## Mus musculus Krt26 – Keratin, type I cytoskeletal 26

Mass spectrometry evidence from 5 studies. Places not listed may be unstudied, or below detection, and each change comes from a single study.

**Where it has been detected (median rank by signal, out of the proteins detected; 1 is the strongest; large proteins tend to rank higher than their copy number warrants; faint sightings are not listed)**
- tear fluid; rank 160 of 1100 (1 study)
- skin; rank 1600 of 5400 (2 studies, 1400 to 1800)

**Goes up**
- 14-week-old vs 4-week-old females [paw skin (dermis and epidermis) of C57BL/6J mice]: 1.5-fold (n=4)

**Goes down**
- imiquimod with vehicle gel vs vehicle gel only [back skin of adult mice]: 5.8-fold (n=6)